5alpha-Androstane-3beta,17beta-diol monosulfate

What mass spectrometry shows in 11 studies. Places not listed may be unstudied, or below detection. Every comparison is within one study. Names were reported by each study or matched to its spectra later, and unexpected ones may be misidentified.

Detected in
blood plasma (Homo sapiens); 9 studies
blood serum (Homo sapiens); 2 studies
feces (Homo sapiens); 1 study

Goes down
during COVID-19 vs before COVID-19 diagnosis — plasma of patients with COVID-19 — 1.8-fold (n=86)